CDPF1 Cysteine-rich DPF motif domain-containing protein 1, Homo sapiens

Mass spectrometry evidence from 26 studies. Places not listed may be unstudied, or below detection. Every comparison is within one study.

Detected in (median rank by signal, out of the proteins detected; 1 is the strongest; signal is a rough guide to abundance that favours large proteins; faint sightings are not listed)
- dermal lymphatic endothelial cells | rank 2600 of 4600 (1 study)
- Huh7 cells | rank 4500 of 10000 (2 studies, 3700 to 5400)
- HEK293T cells | rank 4100 of 8500 (3 studies, 2900 to 5900)
- A2780 cells | rank 5100 of 7300 (1 study)
- H441 cells | rank 5200 of 7600 (1 study)
- HCT116 cells | rank 5600 of 8500 (2 studies)
- iPSC-derived macrophages | rank 5800 of 9100 (1 study)
- OPM-2 cells | rank 5600 of 8100 (1 study)
- HT-1080 cells | rank 6000 of 8900 (1 study)
- A549 cells | rank 6500 of 9400 (2 studies, 6500 to 6600)

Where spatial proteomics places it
- nucleus | NCI-H1568 cells, NCI-H1975 cells, NCI-H2009 cells, NCI-H727 cells

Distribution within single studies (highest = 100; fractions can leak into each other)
- BT-549 cells 100, SK-BR-3 cells 99, HCC1569 cells 69, HCC1937 cells 57, down to HCC1954 cells 35
- MOLT-14 cells 100, HPB-ALL cells 89, MOLT-4 cells 88, TANOUE cells 76, down to REH cells 18

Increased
- WEHI-092 (10 µM, 6 h) vs DMSO, in human DLD-1 colorectal cancer cells: quantified only in WEHI-092 6 h (n=5)
- WEHI-092 (6 h) vs DMSO, in human DLD-1 colorectal adenocarcinoma cells: quantified only in WEHI-092 6 h (n=5)
- auxin-induced UPF1 depletion (15 h) vs DMSO, in human HCT116 cells with auxin-inducible degron-tagged UPF1: 1.5x (n=5)
- iPSC 201B7 vs parental dermal fibroblasts, in human induced pluripotent stem cells 201B7 vs human dermal fibroblasts HDF1388 in culture: quantified only in iPSC (n=3)
- day 7 of differentiation vs day 0 iPSCs, in human Ff-I01 iPSCs differentiated into hepatocyte-like cells in 2D culture: 1.8x (n=3)
- EZH2 inhibitor vs DMSO, in human OCI-Ly18 diffuse large B cell lymphoma cells: 1.7x (n=4)

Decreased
- chronic heat stress 39 °C for 1 day vs 37 °C, Hsp90α knockout, in human HEK293T cells: 1.8x (n=3)
- MG132 vs DMSO in complete medium, in human HEK293T cells: 1.5x (n=4)
- day 21 of differentiation vs day 0 iPSCs, in human Ff-I01 iPSCs differentiated into hepatocyte-like cells in 2D culture: 1.8x (n=3)
- erdafitinib-resistant vs parental, in human JMSU1 bladder cancer cells: 1.6x (n=3)
- compound T (48 h) vs DMSO, in human LNCaP cells: 1.6x (n=3)
- compound T (48 h) vs DMSO, in human PC3 cells: 2x (n=3)
- acidic pH 6.4 vs pH 7.4, both in hypoxia, in human SW1222 colorectal cancer cells: 1.7x (n=3)

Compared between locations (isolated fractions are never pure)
- nuclear fraction vs cytoplasmic fraction, in Homo sapiens HEK293F cells: 5.5x higher (n=4)